**krt9.2 (Keratin 9, gene 2), Xenopus tropicalis**

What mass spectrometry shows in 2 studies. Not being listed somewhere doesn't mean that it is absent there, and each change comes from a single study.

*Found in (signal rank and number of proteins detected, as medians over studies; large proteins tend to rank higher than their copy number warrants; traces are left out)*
* back skin | rank 1000 of 2100 (1 study)
* toe tip | rank 1400 of 2300 (1 study)

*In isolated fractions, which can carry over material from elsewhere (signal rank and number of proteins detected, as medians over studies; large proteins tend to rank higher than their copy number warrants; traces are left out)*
* skin, stratum corneum | rank 260 of 1200 (1 study)

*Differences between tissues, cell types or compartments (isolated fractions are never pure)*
* clawless outer toe tips vs back skin — Xenopus tropicalis — 2x lower (n=3)